Title: Pre-mRNA processing factor 8 (PRPF8), Sus scrofa

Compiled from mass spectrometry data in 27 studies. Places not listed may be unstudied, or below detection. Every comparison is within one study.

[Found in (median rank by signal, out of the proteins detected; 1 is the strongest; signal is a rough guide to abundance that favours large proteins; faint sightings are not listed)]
granulosa cells	#58 of 3700 (2 studies, 22 to 95)
artery	#86 of 2100 (1 study)
anterior pituitary cells	#180 of 6400 (1 study)
breast	#180 of 2200 (1 study)
peripheral blood mononuclear cells	#260 of 2800 (1 study)
endometrium	#660 of 5100 (1 study)
pancreatic ductal organoids	#980 of 8300 (1 study)
airway leukocytes	#530 of 2400 (1 study)
lung lower lobe	#610 of 3200 (1 study)
ileal contents	#180 of 270 (1 study)
lung upper lobe	#620 of 2900 (1 study)
ileum	#720 of 3300 (1 study)
jejunum	#760 of 3500 (1 study)
cecum	#860 of 3500 (1 study)
duodenum	#900 of 3500 (1 study)
distal colon	#900 of 3200 (1 study)
caudate nucleus	#1100 of 5100 (1 study)
kidney	#950 of 3300 (1 study)
proximal colon	#1000 of 3500 (1 study)
IPEC-J2 cells (Sus scrofa with Salmonella enterica)	#780 of 2100 (1 study)
lung	#920 of 2800 (2 studies, 250 to 1600)
IPEC-J2 cells	#810 of 2000 (1 study)
lung	#1200 of 4200 (2 studies)
pituitary gland	#1600 of 6400 (1 study)
left atrium	#1500 of 5200 (1 study)
stomach fundus	#990 of 2400 (1 study)
stomach pylorus	#1200 of 3000 (1 study)
right ventricle	#1500 of 5000 (1 study)
right atrium	#1600 of 5200 (1 study)
left ventricle	#1600 of 5000 (1 study)
pancreas	#1900 of 6500 (2 studies, 1600 to 2200)
cerebral cortex	#1600 of 4600 (1 study)
skeletal muscle	#1300 of 3000 (1 study)
liver	#1800 of 5600 (1 study)
vocal fold	#990 of 1600 (1 study)
heart left ventricle	#1900 of 3500 (1 study)
longissimus dorsi muscle	#2300 of 5100 (1 study)

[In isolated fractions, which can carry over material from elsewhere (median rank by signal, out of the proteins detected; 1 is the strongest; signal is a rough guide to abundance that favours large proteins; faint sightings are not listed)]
artery, decellularized extracellular matrix	#87 of 2400 (1 study)
breast, decellularized extracellular matrix	#99 of 1300 (1 study)
liver, microsomes	#430 of 1600 (1 study)

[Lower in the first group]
6 months vs 0 months old, large-body Lijiang pigs [longissimus dorsi muscle of large-body Lijiang pigs]: 2.1× (n=3)
6 months vs 0 months old, small-body Lijiang pigs [longissimus dorsi muscle of small-body Lijiang pigs]: 1.8× (n=3)